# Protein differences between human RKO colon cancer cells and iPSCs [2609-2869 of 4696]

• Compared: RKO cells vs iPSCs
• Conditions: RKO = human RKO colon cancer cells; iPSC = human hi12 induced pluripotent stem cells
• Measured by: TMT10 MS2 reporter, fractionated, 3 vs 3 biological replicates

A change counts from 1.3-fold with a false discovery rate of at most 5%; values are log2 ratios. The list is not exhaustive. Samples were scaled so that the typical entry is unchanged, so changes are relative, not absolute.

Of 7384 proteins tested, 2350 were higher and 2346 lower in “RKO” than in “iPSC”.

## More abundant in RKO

| Symbol | Protein | Log2 fold change | Same direction in |
| --- | --- | --- | --- |
| AKAP10 | A-kinase anchor protein 10, mitochondrial | +0.8 | 3/3 |
| CDC45 | Cell division control protein 45 homolog | +0.8 | 3/3 |
| FASTKD3 | FAST kinase domain-containing protein 3, mitochondrial | +0.8 | 3/3 |
| PLGRKT | Plasminogen receptor (KT) | +0.8 | 3/3 |
| NELFCD | Negative elongation factor C/D | +0.8 | 3/3 |
| PTGES2 | Prostaglandin E synthase 2 | +0.8 | 3/3 |
| RPRD1B | Regulation of nuclear pre-mRNA domain-containing protein 1B | +0.8 | 3/3 |
| OPTN | Optineurin | +0.8 | 3/3 |
| GNA11 | Guanine nucleotide-binding protein subunit alpha-11 | +0.8 | 3/3 |
| TP53RK | EKC/KEOPS complex subunit TP53RK | +0.8 | 3/3 |
| ATAD5 | ATPase family AAA domain-containing protein 5 | +0.8 | 3/3 |
| CRLF3 | Cytokine receptor-like factor 3 | +0.8 | 3/3 |
| URGCP | Up-regulator of cell proliferation | +0.8 | 3/3 |
| AQR | RNA helicase aquarius | +0.8 | 3/3 |
| TNFRSF10D | Tumor necrosis factor receptor superfamily member 10D | +0.8 | 3/3 |
| KALRN | Kalirin | +0.8 | 3/3 |
| SEC22A | Vesicle-trafficking protein SEC22a | +0.8 | 3/3 |
| SLC35B2 | Adenosine 3'-phospho 5'-phosphosulfate transporter 1 | +0.8 | 3/3 |
| BORA | Protein aurora borealis | +0.8 | 3/3 |
| RASA2 | Ras GTPase-activating protein 2 | +0.8 | 3/3 |
| TTC5 | Tetratricopeptide repeat protein 5 | +0.8 | 3/3 |
| ACOX3 | Peroxisomal acyl-coenzyme A oxidase 3 | +0.8 | 3/3 |
| TBK1 | Serine/threonine-protein kinase TBK1 | +0.8 | 3/3 |
| CCNL1 | Cyclin-L1 | +0.8 | 3/3 |
| TXNRD1 | Thioredoxin reductase 1, cytoplasmic | +0.8 | 3/3 |
| DHRS7B | Dehydrogenase/reductase SDR family member 7B | +0.8 | 3/3 |
| OTULIN | Ubiquitin thioesterase otulin | +0.8 | 3/3 |
| RPLP0/RPLP0P6 | Large ribosomal subunit protein uL10 | +0.8 | 3/3 |
| SGTA | Small glutamine-rich tetratricopeptide repeat-containing protein alpha | +0.8 | 3/3 |
| ENDOG | Endonuclease G, mitochondrial | +0.8 | 3/3 |
| PPP1R9A | Neurabin-1 | +0.8 | 3/3 |
| FASTKD2 | FAST kinase domain-containing protein 2, mitochondrial | +0.8 | 3/3 |
| AK2 | Adenylate kinase 2, mitochondrial | +0.8 | 3/3 |
| RABEP1 | Rab GTPase-binding effector protein 1 | +0.8 | 3/3 |
| BRD2 | Bromodomain-containing protein 2 | +0.8 | 3/3 |
| KCTD5 | BTB/POZ domain-containing protein KCTD5 | +0.8 | 3/3 |
| ABHD3 | Phospholipase ABHD3 | +0.8 | 3/3 |
| PEX3 | Peroxisomal biogenesis factor 3 | +0.8 | 3/3 |
| DGUOK | Deoxyguanosine kinase, mitochondrial | +0.8 | 3/3 |
| PIK3CA | Phosphatidylinositol 4,5-bisphosphate 3-kinase catalytic subunit alpha isoform | +0.8 | 3/3 |
| SAMD4A | Protein Smaug homolog 1 | +0.8 | 3/3 |
| MRPL42 | Large ribosomal subunit protein mL42 | +0.8 | 3/3 |
| ALAD | Delta-aminolevulinic acid dehydratase | +0.8 | 3/3 |
| DCTPP1 | dCTP pyrophosphatase 1 | +0.8 | 3/3 |
| SQSTM1 | Sequestosome-1 | +0.8 | 3/3 |
| EIF3E | Eukaryotic translation initiation factor 3 subunit E | +0.8 | 3/3 |
| ARL8A | ADP-ribosylation factor-like protein 8A | +0.8 | 3/3 |
| BORCS6 | BLOC-1-related complex subunit 6 | +0.8 | 3/3 |
| DCTN3 | Dynactin subunit 3 | +0.8 | 3/3 |
| DIMT1 | Dimethyladenosine transferase | +0.8 | 3/3 |
| GTF3C4 | General transcription factor 3C polypeptide 4 | +0.8 | 3/3 |
| EEF1D | Elongation factor 1-delta | +0.8 | 3/3 |
| DESI2 | Deubiquitinase DESI2 | +0.8 | 3/3 |
| TUFM | Elongation factor Tu, mitochondrial | +0.8 | 3/3 |
| GPI | Glucose-6-phosphate isomerase | +0.8 | 3/3 |
| CUX1 | Homeobox protein cut-like 1 | +0.8 | 3/3 |
| UBE2M | NEDD8-conjugating enzyme Ubc12 | +0.8 | 3/3 |
| LSM11 | U7 snRNA-associated Sm-like protein LSm11 | +0.8 | 3/3 |
| CALU | Calumenin | +0.8 | 3/3 |
| USP38 | Ubiquitin carboxyl-terminal hydrolase 38 | +0.8 | 3/3 |
| NACC2 | Nucleus accumbens-associated protein 2 | +0.8 | 3/3 |
| CFL2 | Cofilin-2 | +0.8 | 3/3 |
| YES1 | Tyrosine-protein kinase Yes | +0.8 | 3/3 |
| BORCS5 | BLOC-1-related complex subunit 5 | +0.8 | 3/3 |
| ZNRD2 | Protein ZNRD2 | +0.8 | 3/3 |
| TMED1 | Transmembrane emp24 domain-containing protein 1 | +0.8 | 3/3 |
| CHTF8 | Chromosome transmission fidelity protein 8 homolog | +0.8 | 3/3 |
| GOT2 | Aspartate aminotransferase, mitochondrial | +0.8 | 3/3 |
| ST13/ST13P5 | Hsc70-interacting protein | +0.8 | 3/3 |
| SCO2 | Protein SCO2 homolog, mitochondrial | +0.8 | 3/3 |
| DPP7 | Dipeptidyl peptidase 2 | +0.8 | 3/3 |
| FBLL1 | RNA 2'-O-methyltransferase FBLL1 | +0.8 | 3/3 |
| PSMC2 | 26S proteasome regulatory subunit 7 | +0.8 | 3/3 |
| GSN | Gelsolin | +0.8 | 3/3 |
| WRNIP1 | ATPase WRNIP1 | +0.8 | 3/3 |
| ACAP2 | Arf-GAP with coiled-coil, ANK repeat and PH domain-containing protein 2 | +0.8 | 3/3 |
| RAB35 | Ras-related protein Rab-35 | +0.8 | 3/3 |
| BPNT1 | 3'(2'),5'-bisphosphate nucleotidase 1 | +0.8 | 3/3 |
| IFIH1 | Interferon-induced helicase C domain-containing protein 1 | +0.8 | 3/3 |
| SLC12A4 | Solute carrier family 12 member 4 | +0.8 | 3/3 |
| GIT2 | ARF GTPase-activating protein GIT2 | +0.8 | 3/3 |
| TTF2 | Transcription termination factor 2 | +0.8 | 3/3 |
| USP16 | Ubiquitin carboxyl-terminal hydrolase 16 | +0.8 | 3/3 |
| PTGFRN | Prostaglandin F2 receptor negative regulator | +0.8 | 3/3 |
| BRCC3 | Lys-63-specific deubiquitinase BRCC36 | +0.8 | 3/3 |
| SEPTIN8 | Septin-8 | +0.8 | 3/3 |
| LYRM1 | LYR motif-containing protein 1 | +0.8 | 3/3 |
| ZMPSTE24 | CAAX prenyl protease 1 homolog | +0.8 | 3/3 |
| ALDH2 | Aldehyde dehydrogenase, mitochondrial | +0.8 | 3/3 |
| TBL1XR1 | F-box-like/WD repeat-containing protein TBL1XR1 | +0.8 | 3/3 |
| ATG7 | Ubiquitin-like modifier-activating enzyme ATG7 | +0.8 | 3/3 |
| FKBP7 | Peptidyl-prolyl cis-trans isomerase FKBP7 | +0.8 | 3/3 |
| DDX47 | Probable ATP-dependent RNA helicase DDX47 | +0.8 | 3/3 |
| DNAJB14 | DnaJ homolog subfamily B member 14 | +0.8 | 3/3 |
| COG7 | Conserved oligomeric Golgi complex subunit 7 | +0.8 | 3/3 |
| RMDN1 | Regulator of microtubule dynamics protein 1 | +0.8 | 3/3 |
| NDUFAB1 | Acyl carrier protein, mitochondrial | +0.8 | 3/3 |
| CUL5 | Cullin-5 | +0.8 | 3/3 |
| NAA15 | N-alpha-acetyltransferase 15, NatA auxiliary subunit | +0.8 | 3/3 |
| TOMM22 | Mitochondrial import receptor subunit TOM22 homolog | +0.8 | 3/3 |
| VRK1 | Serine/threonine-protein kinase VRK1 | +0.8 | 3/3 |
| STXBP5 | Syntaxin-binding protein 5 | +0.8 | 3/3 |
| WDR35 | WD repeat-containing protein 35 | +0.8 | 3/3 |
| SZRD1 | SUZ RNA-binding domain-containing | +0.8 | 3/3 |
| ZNF280C | Zinc finger protein 280C | +0.8 | 3/3 |
| FRMD6 | FERM domain-containing protein 6 | +0.8 | 3/3 |
| IFI35 | Interferon-induced 35 kDa protein | +0.8 | 3/3 |
| EPHB2 | Ephrin type-B receptor 2 | +0.8 | 3/3 |
| FAHD1 | Oxaloacetate tautomerase FAHD1, mitochondrial | +0.8 | 3/3 |
| HMGXB3 | HMG domain-containing protein 3 | +0.8 | 3/3 |
| COX17 | Cytochrome c oxidase copper chaperone | +0.8 | 3/3 |
| NAXE | NAD(P)H-hydrate epimerase | +0.7 | 3/3 |
| POLR3H | DNA-directed RNA polymerase III subunit RPC8 | +0.7 | 3/3 |
| ATAD3B | ATPase family AAA domain-containing protein 3B | +0.7 | 3/3 |
| LAMTOR4 | Ragulator complex protein LAMTOR4 | +0.7 | 3/3 |
| PLS1 | Plastin-1 | +0.7 | 3/3 |
| PITRM1 | Presequence protease, mitochondrial | +0.7 | 3/3 |
| COMMD5 | COMM domain-containing protein 5 | +0.7 | 3/3 |
| TMEM192 | Transmembrane protein 192 | +0.7 | 3/3 |
| TRAPPC3 | Trafficking protein particle complex subunit 3 | +0.7 | 3/3 |
| PARP4 | Protein mono-ADP-ribosyltransferase PARP4 | +0.7 | 3/3 |
| RASSF1 | Ras association domain-containing protein 1 | +0.7 | 3/3 |
| TMEM41B | Transmembrane protein 41B | +0.7 | 3/3 |
| RNF25 | E3 ubiquitin-protein ligase RNF25 | +0.7 | 3/3 |
| ERCC4 | DNA repair endonuclease XPF | +0.7 | 3/3 |
| FARS2 | Phenylalanine--tRNA ligase, mitochondrial | +0.7 | 3/3 |
| AMPD2 | AMP deaminase 2 | +0.7 | 3/3 |
| PSMC1 | 26S proteasome regulatory subunit 4 | +0.7 | 3/3 |
| RAPGEF6 | Rap guanine nucleotide exchange factor 6 | +0.7 | 3/3 |
| DBNL | Drebrin-like protein | +0.7 | 3/3 |
| ZNF432 | Zinc finger protein 432 | +0.7 | 3/3 |

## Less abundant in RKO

| Gene | Protein name | Log2 fold change | Same direction in |
| --- | --- | --- | --- |
| RAB43 | Ras-related protein Rab-43 | -0.9 | 3/3 |
| ALG13 | UDP-N-acetylglucosamine transferase subunit ALG13 | -0.9 | 3/3 |
| VPS72 | Vacuolar protein sorting-associated protein 72 homolog | -0.9 | 3/3 |
| PPIL1 | Peptidyl-prolyl cis-trans isomerase-like 1 | -0.9 | 3/3 |
| TBCA | Tubulin-specific chaperone A | -0.9 | 3/3 |
| FAM171A2 | Protein FAM171A2 | -0.9 | 3/3 |
| MARCHF7 | E3 ubiquitin-protein ligase MARCHF7 | -0.9 | 3/3 |
| BCR | Breakpoint cluster region protein | -0.9 | 3/3 |
| DHX34 | Probable ATP-dependent RNA helicase DHX34 | -0.9 | 3/3 |
| SFT2D3 | Vesicle transport protein SFT2C | -0.9 | 3/3 |
| RBM4 | RNA-binding protein 4 | -0.9 | 3/3 |
| KDSR | 3-ketodihydrosphingosine reductase | -0.9 | 3/3 |
| DHRS4 | Dehydrogenase/reductase SDR family member 4 | -0.9 | 3/3 |
| PDHB | Pyruvate dehydrogenase E1 component subunit beta, mitochondrial | -0.9 | 3/3 |
| UBXN2A | UBX domain-containing protein 2A | -0.9 | 3/3 |
| ZCCHC17 | Zinc finger CCHC domain-containing protein 17 | -0.9 | 3/3 |
| LDAH | Lipid droplet-associated hydrolase | -0.9 | 3/3 |
| BCAS3 | BCAS3 microtubule associated cell migration factor | -0.9 | 3/3 |
| SC5D | Lathosterol oxidase | -0.9 | 3/3 |
| ZFYVE21 | Zinc finger FYVE domain-containing protein 21 | -0.9 | 3/3 |
| PTRHD1 | Putative peptidyl-tRNA hydrolase PTRHD1 | -0.9 | 3/3 |
| KAT7 | Histone acetyltransferase KAT7 | -0.9 | 3/3 |
| GEMIN2 | Gem-associated protein 2 | -0.9 | 3/3 |
| ACSF3 | Malonate--CoA ligase ACSF3, mitochondrial | -0.9 | 3/3 |
| DNAAF10 | Dynein axonemal assembly factor 10 | -0.9 | 3/3 |
| CCDC88A | Girdin | -0.9 | 3/3 |
| AAMDC | Mth938 domain-containing protein | -0.9 | 3/3 |
| ARL3 | ADP-ribosylation factor-like protein 3 | -0.9 | 3/3 |
| MPP7 | MAGUK p55 subfamily member 7 | -0.9 | 3/3 |
| LCMT2 | tRNA wybutosine-synthesizing protein 4 | -0.9 | 3/3 |
| CNN3 | Calponin-3 | -0.9 | 3/3 |
| MBTD1 | MBT domain-containing protein 1 | -0.9 | 3/3 |
| SPICE1 | Spindle and centriole-associated protein 1 | -0.9 | 3/3 |
| EIF2B5 | Translation initiation factor eIF2B subunit epsilon | -0.9 | 3/3 |
| KDM1A | Lysine-specific histone demethylase 1A | -0.9 | 3/3 |
| LPCAT1 | Lysophosphatidylcholine acyltransferase 1 | -0.9 | 3/3 |
| PAGR1 | PAXIP1-associated glutamate-rich protein 1 | -0.9 | 3/3 |
| MUL1 | Mitochondrial ubiquitin ligase activator of NFKB 1 | -0.9 | 3/3 |
| LSM7 | U6 snRNA-associated Sm-like protein LSm7 | -0.9 | 3/3 |
| CHMP1B | Charged multivesicular body protein 1b | -0.9 | 3/3 |
| MIF4GD | MIF4G domain-containing protein | -0.9 | 3/3 |
| PARP1 | Poly [ADP-ribose] polymerase 1 | -0.9 | 3/3 |
| SLC39A10 | Zinc transporter ZIP10 | -0.9 | 3/3 |
| TPBG | Trophoblast glycoprotein | -0.9 | 3/3 |
| CAPN5 | Calpain-5 | -0.9 | 3/3 |
| THBS1 | Thrombospondin-1 | -0.9 | 3/3 |
| PPT1 | Palmitoyl-protein thioesterase 1 | -0.9 | 3/3 |
| PGRMC2 | Membrane-associated progesterone receptor component 2 | -0.9 | 3/3 |
| SIDT2 | SID1 transmembrane family member 2 | -0.9 | 3/3 |
| SEC31A | Protein transport protein Sec31A | -0.9 | 3/3 |
| TMED3 | Transmembrane emp24 domain-containing protein 3 | -0.9 | 3/3 |
| SCLY | Selenocysteine lyase | -0.8 | 3/3 |
| HNRNPA0 | Heterogeneous nuclear ribonucleoprotein A0 | -0.8 | 3/3 |
| RNF31 | E3 ubiquitin-protein ligase RNF31 | -0.8 | 3/3 |
| CEP83 | Centrosomal protein of 83 kDa | -0.8 | 3/3 |
| GRPEL2 | GrpE protein homolog 2, mitochondrial | -0.8 | 3/3 |
| GSTCD | Glutathione S-transferase C-terminal domain-containing protein | -0.8 | 3/3 |
| YTHDF1 | YTH domain-containing family protein 1 | -0.8 | 3/3 |
| MIX23 | Protein MIX23 | -0.8 | 3/3 |
| APEH | Acylamino-acid-releasing enzyme | -0.8 | 3/3 |
| GLMN | Glomulin | -0.8 | 3/3 |
| STX7 | Syntaxin-7 | -0.8 | 3/3 |
| USP19 | Ubiquitin carboxyl-terminal hydrolase | -0.8 | 3/3 |
| CHEK1 | Serine/threonine-protein kinase Chk1 | -0.8 | 3/3 |
| GORAB | RAB6-interacting golgin | -0.8 | 3/3 |
| SLC9A6 | Sodium/hydrogen exchanger 6 | -0.8 | 3/3 |
| PATZ1 | POZ-, AT hook-, and zinc finger-containing protein 1 | -0.8 | 3/3 |
| SKA2 | Spindle and kinetochore-associated protein 2 | -0.8 | 3/3 |
| BACH1 | Transcription regulator protein BACH1 | -0.8 | 3/3 |
| MDN1 | Midasin | -0.8 | 3/3 |
| AKAP13 | A-kinase anchor protein 13 | -0.8 | 3/3 |
| E2F5 | Transcription factor E2F5 | -0.8 | 3/3 |
| ACACA | Acetyl-CoA carboxylase 1 | -0.8 | 3/3 |
| LPIN2 | Phosphatidate phosphatase LPIN2 | -0.8 | 3/3 |
| POT1 | Protection of telomeres protein 1 | -0.8 | 3/3 |
| UNG | Uracil-DNA glycosylase | -0.8 | 3/3 |
| RAD50 | DNA repair protein RAD50 | -0.8 | 3/3 |
| IVD | Isovaleryl-CoA dehydrogenase, mitochondrial | -0.8 | 3/3 |
| RBM33 | RNA-binding protein 33 | -0.8 | 3/3 |
| UBA2 | SUMO-activating enzyme subunit 2 | -0.8 | 3/3 |
| HS1BP3 | HCLS1-binding protein 3 | -0.8 | 3/3 |
| ACTR5 | Actin-related protein 5 | -0.8 | 3/3 |
| CAV1 | Caveolin-1 | -0.8 | 3/3 |
| PPP5C | Serine/threonine-protein phosphatase 5 | -0.8 | 3/3 |
| GPD1 | Glycerol-3-phosphate dehydrogenase [NAD(+)], cytoplasmic | -0.8 | 3/3 |
| RUFY3 | Protein RUFY3 | -0.8 | 3/3 |
| RNF128 | E3 ubiquitin-protein ligase RNF128 | -0.8 | 3/3 |
| PTPN23 | Tyrosine-protein phosphatase non-receptor type 23 | -0.8 | 3/3 |
| RAF1 | RAF proto-oncogene serine/threonine-protein kinase | -0.8 | 3/3 |
| WDR18 | WD repeat-containing protein 18 | -0.8 | 3/3 |
| CDK13 | Cyclin-dependent kinase 13 | -0.8 | 3/3 |
| STX6 | Syntaxin-6 | -0.8 | 3/3 |
| RBMS2 | RNA-binding motif, single-stranded-interacting protein 2 | -0.8 | 3/3 |
| SAP30L | Histone deacetylase complex subunit SAP30L | -0.8 | 3/3 |
| PLCG1 | 1-phosphatidylinositol 4,5-bisphosphate phosphodiesterase gamma-1 | -0.8 | 3/3 |
| SKA3 | Spindle and kinetochore-associated protein 3 | -0.8 | 3/3 |
| COL6A1 | Collagen alpha-1(VI) chain | -0.8 | 3/3 |
| CADM4 | Cell adhesion molecule 4 | -0.8 | 3/3 |
| BRMS1 | Breast cancer metastasis-suppressor 1 | -0.8 | 3/3 |
| AGTPBP1 | Cytosolic carboxypeptidase 1 | -0.8 | 3/3 |
| BRCA2 | Breast cancer type 2 susceptibility protein | -0.8 | 3/3 |
| RUVBL1 | RuvB-like 1 | -0.8 | 3/3 |
| UBE2G1 | Ubiquitin-conjugating enzyme E2 G1 | -0.8 | 3/3 |
| EYA3 | Protein phosphatase EYA3 | -0.8 | 3/3 |
| ORAI1 | Calcium release-activated calcium channel protein 1 | -0.8 | 3/3 |
| GON4L | GON-4-like protein | -0.8 | 3/3 |
| NHERF1 | Na(+)/H(+) exchange regulatory cofactor NHE-RF1 | -0.8 | 3/3 |
| IMPDH2 | Inosine-5'-monophosphate dehydrogenase 2 | -0.8 | 3/3 |
| RESF1 | Retroelement silencing factor 1 | -0.8 | 3/3 |
| AP1S2 | AP-1 complex subunit sigma-2 | -0.8 | 3/3 |
| PTK7 | Inactive tyrosine-protein kinase 7 | -0.8 | 3/3 |
| TIMM44 | Mitochondrial import inner membrane translocase subunit TIM44 | -0.8 | 3/3 |
| SURF2 | Surfeit locus protein 2 | -0.8 | 3/3 |
| ATG14 | Beclin 1-associated autophagy-related key regulator | -0.8 | 3/3 |
| RPL13A | Large ribosomal subunit protein uL13 | -0.8 | 3/3 |
| TBCK | TBC domain-containing protein kinase-like protein | -0.8 | 3/3 |
| M0QYT0 | RRM domain-containing protein | -0.8 | 3/3 |
| POLR3D | DNA-directed RNA polymerase III subunit RPC4 | -0.8 | 3/3 |
| POLR3B | DNA-directed RNA polymerase III subunit RPC2 | -0.8 | 3/3 |
| SAV1 | Protein salvador homolog 1 | -0.8 | 3/3 |
| PSAP | Prosaposin | -0.8 | 3/3 |
| ARL15 | ADP-ribosylation factor-like protein 15 | -0.8 | 3/3 |
| MDH1 | Malate dehydrogenase, cytoplasmic | -0.8 | 3/3 |
| TTL | Tubulin--tyrosine ligase | -0.8 | 3/3 |
| HDAC7 | Histone deacetylase 7 | -0.8 | 3/3 |
| FAM83B | Protein FAM83B | -0.8 | 3/3 |
| METTL16 | RNA N(6)-adenosine-methyltransferase METTL16 | -0.8 | 3/3 |
| CDC25C | M-phase inducer phosphatase 3 | -0.8 | 3/3 |
| LSR | Lipolysis-stimulated lipoprotein receptor | -0.8 | 3/3 |
| RDH14 | Retinol dehydrogenase 14 | -0.8 | 3/3 |